**SPCC1682.09c – Uncharacterized mitochondrial carrier C1682.09c, Schizosaccharomyces pombe [O74439]**

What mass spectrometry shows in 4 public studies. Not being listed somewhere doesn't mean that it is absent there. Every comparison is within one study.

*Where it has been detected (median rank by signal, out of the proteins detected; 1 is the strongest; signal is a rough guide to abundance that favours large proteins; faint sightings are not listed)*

- cultured cells: no. 1000 of 2400 (3 studies, 610 to 1300)

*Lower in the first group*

- phosphate-free medium for 4 h vs before starvation, in Schizosaccharomyces pombe whole-cell lysates: 1.3-fold
- phosphate-free medium for 8 h vs before starvation, in Schizosaccharomyces pombe whole-cell lysates: 1.7-fold
- phosphate-free medium for 12 h vs before starvation, in Schizosaccharomyces pombe whole-cell lysates: 1.7-fold
- phosphate-free medium for 24 h vs before starvation, in Schizosaccharomyces pombe whole-cell lysates: 1.7-fold